## Gallus gallus Derlin (DERL2)

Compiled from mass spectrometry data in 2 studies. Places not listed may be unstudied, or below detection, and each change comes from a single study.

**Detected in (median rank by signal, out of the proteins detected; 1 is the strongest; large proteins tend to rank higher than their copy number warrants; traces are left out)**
midbrain: rank 3600 of 5800 (1 study)

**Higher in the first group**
day 15 vs day 1 of chondrogenic culture, in chondrogenic micromass cultures from chicken embryonic limb bud chondroprogenitor cells: 2.2-fold (n=3)
day 6 vs day 1 of chondrogenic culture, in chondrogenic micromass cultures from chicken embryonic limb bud chondroprogenitor cells: 2.3-fold (n=3)